Ahy_A03g011098 (Putative nucleoredoxin 1(predicted)), Arachis hypogaea

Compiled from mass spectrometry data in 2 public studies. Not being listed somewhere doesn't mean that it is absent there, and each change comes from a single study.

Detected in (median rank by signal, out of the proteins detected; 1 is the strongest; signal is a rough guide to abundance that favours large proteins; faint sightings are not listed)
- seed  no. 890 of 3100 (1 study)
- gynophore  no. 1800 of 5700 (1 study)

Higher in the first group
- underground pegs (5 days in soil) vs aerial pegs [gynophores (pegs) of field-grown peanut cultivar Huayu 25]: 1.7× (n=3)